Title: Homo sapiens B4DMN1, cDNA FLJ61136, highly similar to Ras-related protein Rab-11A

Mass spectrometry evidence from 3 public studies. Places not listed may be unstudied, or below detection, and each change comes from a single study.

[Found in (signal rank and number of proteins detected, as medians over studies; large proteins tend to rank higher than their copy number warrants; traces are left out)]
- mitral valve | #400 of 780 (1 study)
- liver microtissues | #580 of 1300 (1 study)

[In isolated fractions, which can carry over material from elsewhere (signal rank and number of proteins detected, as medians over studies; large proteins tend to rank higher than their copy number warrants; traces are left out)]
- RPE-1 cells, cell-derived extracellular matrix | #270 of 1200 (1 study)